Title: Danio rerio Im:7138535 (im:7138535)

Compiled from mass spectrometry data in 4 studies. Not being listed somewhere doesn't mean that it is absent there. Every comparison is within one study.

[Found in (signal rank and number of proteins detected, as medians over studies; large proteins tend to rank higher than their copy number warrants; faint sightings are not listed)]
liver — no. 2200 of 5200 (1 study)
embryo — no. 2600 of 5700 (2 studies, 1400 to 3800)
PAC2 cells — no. 4000 of 6400 (1 study)

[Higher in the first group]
zebrafish PAC2 embryonic cell line cultured cells; day 14 (stationary phase) vs day 8 (exponential phase): 1.9× (n=4)